Mus musculus Patl2 Protein PAT1 homolog 2 [A2ARM1]

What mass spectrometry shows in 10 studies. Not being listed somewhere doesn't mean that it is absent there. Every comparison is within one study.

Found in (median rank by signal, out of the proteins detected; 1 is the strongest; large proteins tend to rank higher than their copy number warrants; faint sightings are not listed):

* germinal vesicle oocytes [no. 750 of 3800 (2 studies, 510 to 1000)]
* oocytes [no. 990 of 3600 (3 studies, 690 to 1000)]
* mini-oocytes [no. 1900 of 6000 (1 study)]
* full-grown oocytes [no. 1400 of 3200 (2 studies)]
* MII oocytes [no. 2500 of 5200 (2 studies, 1700 to 3400)]

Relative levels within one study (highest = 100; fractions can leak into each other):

* MII oocytes 100, late 1-cell embryo 71, late 2-cell embryo 17

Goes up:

* cycloheximide (12 h) vs untreated (12 h) [cultured early preimplantation embryos of mice]: 2× (n=2)
* postnatal day 10 vs day 5 [oocytes isolated from mouse ovaries]: 1.7× (n=6)

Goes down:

* blastocyst vs full-grown oocyte [blastocysts from C57BL/6J female x PWK/PhJ male mice, cultured in vitro from 8-cell embryos vs full-grown oocytes of C57BL/6J female mice]: quantified only in Full-grown oocyte (n=2)
* untreated culture for 12 h vs 0 h [cultured early preimplantation embryos of mice]: 3× (n=2)
* late 1-cell embryo vs MII oocyte [mouse oocytes and preimplantation embryos]: 2.4× (n=3)
* late 2-cell embryos vs late 1-cell embryos [late 2-cell embryos of B6D2F1 mice vs late 1-cell embryos of B6D2F1 mice]: 4.2× (n=2)
* late 2-cell embryo vs late 1-cell embryo [mouse oocytes and preimplantation embryos]: 2.8× (n=3)